Title: NDUFS7, NADH:ubiquinone oxidoreductase core subunit S7, Sus scrofa [A0A287B9B0]

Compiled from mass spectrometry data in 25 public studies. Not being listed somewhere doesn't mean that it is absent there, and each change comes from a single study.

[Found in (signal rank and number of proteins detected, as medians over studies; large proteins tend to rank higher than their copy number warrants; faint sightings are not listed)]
* heart — #180 of 2400 (1 study)
* skeletal muscle — #370 of 3000 (1 study)
* heart left ventricle — #400 of 2400 (2 studies, 350 to 450)
* right atrium — #620 of 5200 (1 study)
* left atrium — #720 of 5200 (1 study)
* right ventricle — #760 of 5000 (1 study)
* sperm — #460 of 1500 (2 studies, 420 to 500)
* left ventricle — #920 of 5000 (1 study)
* kidney — #780 of 3300 (1 study)
* jejunum — #870 of 3500 (1 study)
* caudate nucleus — #1100 of 5100 (1 study)
* pancreatic ductal organoids — #1400 of 8300 (1 study)
* pituitary gland — #1300 of 6400 (1 study)
* sperm — #660 of 1700 (1 study)
* liver — #1200 of 5600 (1 study)
* cecum — #1000 of 3500 (1 study)
* vocal fold — #690 of 1600 (1 study)
* proximal colon — #1100 of 3500 (1 study)
* lung — #1500 of 6100 (1 study)
* duodenum — #1400 of 3500 (1 study)
* peripheral blood mononuclear cells — #1400 of 2800 (1 study)
* fermented sausage (Sus scrofa with Lactococcus lactis) — #1200 of 1900 (1 study)
* pancreas — #2200 of 6500 (2 studies, 1800 to 2500)
* granulosa cells — #1700 of 3700 (2 studies, 1400 to 1900)
* lung — #1900 of 4600 (1 study)
* breast — #1400 of 2200 (1 study)
* stomach fundus — #1600 of 2400 (1 study)
* cerebral cortex — #2600 of 4600 (1 study)
* anterior pituitary cells — #3100 of 6400 (1 study)

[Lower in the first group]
* Duchenne muscular dystrophy model (DMD exon 52 deletion) vs wild type, in skeletal muscle (tibialis cranialis) of 3.5-month-old pigs: 1.7x (n=3)